== Proteome of liver from diet-induced obese Nestin-Cre control mice [1-383 of 5367] ==

Livers were taken from obese adult male C57BL/6J mice fed a high-fat, high-sucrose diet. These mice carried Nestin-Cre with intact inceptor alleles and served as controls for a neuronal deletion of inceptor, a receptor that ends insulin and IGF1 receptor signalling. Whole tissue was measured by label-free data-independent mass spectrometry.

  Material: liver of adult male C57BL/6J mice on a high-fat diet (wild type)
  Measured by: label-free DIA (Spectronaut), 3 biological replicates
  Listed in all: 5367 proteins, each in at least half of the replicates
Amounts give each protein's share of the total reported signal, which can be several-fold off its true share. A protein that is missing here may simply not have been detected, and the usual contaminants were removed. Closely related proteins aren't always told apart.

Hba-a1: 48000 ppm; Hbb-bs: 24000 ppm; Aldh2: 13000 ppm; Ahcy: 11000 ppm; Atp5f1b: 11000 ppm; Sod1: 9600 ppm; Gstm1: 7600 ppm; H4c1: 7500 ppm; Mgst1: 7300 ppm; Alb: 7000 ppm; Acaa2: 6400 ppm; Scp2: 6000 ppm; Ldha: 5100 ppm; Selenbp1: 5000 ppm; Actb/Actg1: 4900 ppm; Khk: 4800 ppm; Slc25a5: 4700 ppm; Eef1a1: 4600 ppm; Got2: 4400 ppm; Aldh4a1: 4300 ppm; Mdh1: 4200 ppm; Gapdh: 4200 ppm; Hsp90ab1: 4100 ppm; Txn: 4000 ppm; Glud1: 3900 ppm; Aldh1a1: 3900 ppm; Gstm2: 3900 ppm; Tmt1b: 3800 ppm; Pklr: 3700 ppm; Tkfc: 3600 ppm.
Cat: 3600 ppm; Atp5a1: 3600 ppm; Abcd3: 3500 ppm; Prdx6: 3400 ppm; Fah: 3400 ppm; Hadhb: 3300 ppm; Dbi: 3300 ppm; Rps27a: 3200 ppm; Rpl7a: 3200 ppm; Cyb5a: 3200 ppm; Fmo5: 3200 ppm; Prdx1: 3100 ppm; Hspe1: 3000 ppm; Bhmt: 3000 ppm; Haao: 3000 ppm; Etfdh: 3000 ppm; Rgn: 3000 ppm; Atp5c1: 2900 ppm; Hspd1: 2900 ppm; Urah: 2900 ppm; Pcbd1: 2800 ppm; Acaa1a: 2800 ppm; Mthfd1: 2800 ppm; Suclg1: 2700 ppm; Cycs: 2700 ppm; Rps9: 2700 ppm; Gpx1: 2600 ppm; Hmgcs2: 2600 ppm; Pdia4: 2600 ppm; Etfb: 2600 ppm.
Cyp2c50: 2600 ppm; Hsp90b1: 2500 ppm; Tpi1: 2500 ppm; Ces1d: 2500 ppm; Acads: 2300 ppm; Ca3: 2300 ppm; Aldh1l1: 2200 ppm; Rps4x: 2200 ppm; Acat2: 2200 ppm; Mup8: 2100 ppm; Idh1: 2100 ppm; Ephx2: 2100 ppm; Ebp: 2100 ppm; Krt8: 2100 ppm; Rpl26: 2000 ppm; Aldob: 2000 ppm; Gnmt: 2000 ppm; Sardh: 2000 ppm; Mif: 2000 ppm; Gstz1: 1900 ppm; P4hb: 1900 ppm; H2bc14/H2bc9/H2bc18/…: 1900 ppm; Sult2a1: 1900 ppm; Maob: 1900 ppm; Adk: 1800 ppm; Decr1: 1800 ppm; Pygl: 1800 ppm; Inmt: 1800 ppm; Gstt1: 1700 ppm; Acadm: 1700 ppm.
Eno1: 1700 ppm; Rpl15: 1700 ppm; Tuba4a: 1700 ppm; Ass1: 1600 ppm; Uox: 1600 ppm; H2ac20/Hist2h2aa1: 1600 ppm; Ndufa4: 1600 ppm; Cox6c: 1600 ppm; Ak2: 1600 ppm; Pgam1: 1600 ppm; Pah: 1500 ppm; Hspa8: 1500 ppm; Qprt: 1500 ppm; Por: 1500 ppm; Tf: 1500 ppm; Sord: 1500 ppm; Mdh2: 1500 ppm; Hagh: 1400 ppm; Prdx5: 1400 ppm; Pcx: 1400 ppm; Gpd1: 1400 ppm; Rpn1: 1400 ppm; Hspa5: 1400 ppm; Ssr1: 1400 ppm; Glo1: 1300 ppm; Abhd14b: 1300 ppm; Slc25a1: 1300 ppm; Apoa1: 1300 ppm; Rdh7: 1300 ppm; Oat: 1300 ppm.
Acadl: 1300 ppm; Cox6b1: 1300 ppm; Lactb2: 1300 ppm; Hsd17b4: 1300 ppm; Cryz: 1300 ppm; Aldh3a2: 1300 ppm; Nme1: 1200 ppm; Eci1: 1200 ppm; Qdpr: 1200 ppm; Sult1a1: 1200 ppm; Fh: 1200 ppm; Pgk1: 1200 ppm; Rps18: 1200 ppm; Acss2: 1200 ppm; Glul: 1200 ppm; Rida: 1200 ppm; Rpl24: 1200 ppm; Fasn: 1200 ppm; Atp5pd: 1200 ppm; Tubb4b: 1100 ppm; Gpi: 1100 ppm; Acsl1: 1100 ppm; Anxa6: 1100 ppm; Aco1: 1100 ppm; Pbld1: 1100 ppm; Fabp1: 1100 ppm; Rpl32: 1100 ppm; Acot3: 1100 ppm; Cpt1a: 1100 ppm; Akr1a1: 1100 ppm.
Calr: 1100 ppm; Dpys: 1100 ppm; Lap3: 1100 ppm; Gm20390: 1100 ppm; Acat1: 1100 ppm; Acaa1b: 1100 ppm; Acsf2: 1100 ppm; Dld: 1100 ppm; Ehhadh: 1000 ppm; Atp5mf: 1000 ppm; Eif5a: 1000 ppm; Arf3/Arf1: 1000 ppm; Pgm1: 1000 ppm; Nsdhl: 1000 ppm; Rdx: 1000 ppm; Asl: 1000 ppm; Sdha: 1000 ppm; 2310009B15Rik: 1000 ppm; Atp5f1d: 990 ppm; Rpl21: 980 ppm; Pipox: 970 ppm; Mpst: 970 ppm; Cyb5b: 960 ppm; Cyp2b9: 960 ppm; Ndufv1: 950 ppm; Mtch2: 950 ppm; Hsd11b1: 940 ppm; Adh5: 940 ppm; Anxa5: 940 ppm; Akr7a2: 930 ppm.
Atp5po: 930 ppm; Atp5mg: 910 ppm; Hadha: 910 ppm; Ugp2: 910 ppm; Slc25a3: 910 ppm; Tkt: 900 ppm; Suclg2: 890 ppm; Acadvl: 890 ppm; Cpt2: 890 ppm; Pdia3: 870 ppm; Hspa9: 870 ppm; Uqcrc2: 860 ppm; Rps25: 850 ppm; Ephx1: 850 ppm; Etfa: 840 ppm; Sec14l2: 840 ppm; Eef1d: 840 ppm; Atp5pb: 840 ppm; Otc: 840 ppm; Cltc: 840 ppm; Rpl10a: 830 ppm; Rpl27a: 820 ppm; Cox7a2: 810 ppm; Dlst: 810 ppm; Hint1: 810 ppm; Cs: 800 ppm; Vcp: 800 ppm; Ddah1: 800 ppm; Phb2: 790 ppm; Gbe1: 790 ppm.
Rps16: 780 ppm; Acox1: 780 ppm; Grhpr: 780 ppm; Dhtkd1: 770 ppm; Ndufa9: 770 ppm; Cox5b: 760 ppm; Lactb: 760 ppm; Rpl28: 760 ppm; Sod2: 750 ppm; Acad11: 750 ppm; Slc25a4: 750 ppm; Hsd17b13: 740 ppm; Rps15a: 740 ppm; Rpl18a: 730 ppm; Hadh: 730 ppm; Ddt: 730 ppm; Gstp1: 730 ppm; Akr1d1: 730 ppm; Tst: 720 ppm; Baat: 720 ppm; Rpl12: 720 ppm; Hnrnpa3: 710 ppm; Adh1: 700 ppm; Msra: 700 ppm; Sar1a: 700 ppm; Aldh6a1: 700 ppm; Ndufa7: 700 ppm; Ces2c: 700 ppm; Uqcrc1: 700 ppm; Pygm: 690 ppm.
Gsto1: 690 ppm; Cox4i1: 690 ppm; Gcdh: 690 ppm; Ttc36: 690 ppm; Gstm3: 680 ppm; Hpd: 680 ppm; Elovl2: 680 ppm; Suox: 670 ppm; Psmd6: 650 ppm; Gpt: 650 ppm; Cox5a: 640 ppm; Dars1: 630 ppm; Rpl19: 630 ppm; Ran: 630 ppm; Decr2: 630 ppm; Apoa2: 630 ppm; Bphl: 620 ppm; Ppa1: 620 ppm; Blvrb: 610 ppm; Nipsnap3b: 610 ppm; Arhgdia: 610 ppm; Apoa4: 600 ppm; Ca2: 600 ppm; Ctsb: 600 ppm; Znf219: 600 ppm; Ces2e: 600 ppm; Cisd1: 590 ppm; Rpl6: 590 ppm; Ftl1: 590 ppm; Pgrmc1: 590 ppm.
Rplp0: 590 ppm; Hsd17b10: 580 ppm; Slc25a13: 580 ppm; Eef2: 580 ppm; Acly: 580 ppm; Hm13: 570 ppm; Pctp: 570 ppm; Got1: 560 ppm; Rps21: 560 ppm; Ftcd: 560 ppm; Papss2: 560 ppm; Serpina1a: 550 ppm; Rpl11: 550 ppm; Fth1: 540 ppm; Lman1: 540 ppm; Apoe: 530 ppm; Rps13: 530 ppm; Ces1: 530 ppm; Gsta4: 530 ppm; Ppia: 520 ppm; Rack1: 520 ppm; Rpl37a: 510 ppm; Ogdh: 510 ppm; 4931406C07Rik: 510 ppm; Rpl9: 510 ppm; Snd1: 510 ppm; Cbr1: 510 ppm; Rpl22: 500 ppm; Canx: 500 ppm; Ppib: 500 ppm.
Tmbim6: 500 ppm; Pcca: 500 ppm; Aspdh: 500 ppm; G6pc1: 500 ppm; Pm20d1: 490 ppm; Uqcrb: 490 ppm; Ndufv2: 490 ppm; Sdhb: 490 ppm; Vdac1: 490 ppm; H1-2: 490 ppm; Hnrnpk: 480 ppm; Rpl35: 480 ppm; Hnrnpa2b1: 480 ppm; Rpl8: 480 ppm; Acot2: 480 ppm; Ywhae: 480 ppm; Fmo1: 480 ppm; Coasy: 480 ppm; Cyp2d22: 470 ppm; Gm4756: 470 ppm; Cyp2c29: 470 ppm; Tufm: 470 ppm; Pzp: 460 ppm; Pnp: 460 ppm; Pgd: 460 ppm; Aifm1: 460 ppm; Ndufs5: 460 ppm; Pabpc1: 450 ppm; Cpox: 450 ppm; Ces2a: 450 ppm.
Mccc1: 450 ppm; Pebp1: 450 ppm; Elovl5: 450 ppm; Rps23: 450 ppm; Dap: 440 ppm; Mtco1: 440 ppm; Actn4: 440 ppm; Psmb8: 440 ppm; Ptms: 440 ppm; Cnpy2: 440 ppm; Fkbp2: 440 ppm; Pex11g: 440 ppm; Phb1: 440 ppm; Rpl3: 440 ppm; Rpn2: 440 ppm; Nit1: 440 ppm; Ndrg2: 430 ppm; Vps45: 430 ppm; Sephs2: 430 ppm; Dhrs1: 430 ppm; Shmt1: 430 ppm; Rps19: 420 ppm; Sec14l4: 420 ppm; Fabp2: 420 ppm; Plin2: 420 ppm; Ugt1a5: 420 ppm; Ndufa12: 420 ppm; Taldo1: 420 ppm; Ndufs1: 420 ppm; Mettl26: 410 ppm.
Rpl7: 410 ppm; Cox7b: 410 ppm; Rpl14: 410 ppm; Aco2: 410 ppm; Eif4a2: 400 ppm; Rpsa: 400 ppm; Spr: 400 ppm; Rps3a: 390 ppm; Psmb6: 390 ppm; Erap1: 390 ppm; Aldh9a1: 390 ppm; Pon1: 390 ppm; Cyp27a1: 390 ppm; Rplp2: 390 ppm; Mtco2: 390 ppm; Pgrmc2: 390 ppm; Ppa2: 380 ppm; Agl: 380 ppm; Set: 380 ppm; Sdhd: 380 ppm; Cyp2c40: 380 ppm; Arf4: 380 ppm; Wdr1: 380 ppm.

Glutathione-related detoxifying enzymes (Gstm1, Gstm2, Mgst1, Prdx6) rank high, as do mitochondrial fatty acid oxidation proteins (Acaa2, Hadhb, Etfdh) and the peroxisomal transporter Abcd3. Haemoglobin chains reflect blood held in the liver.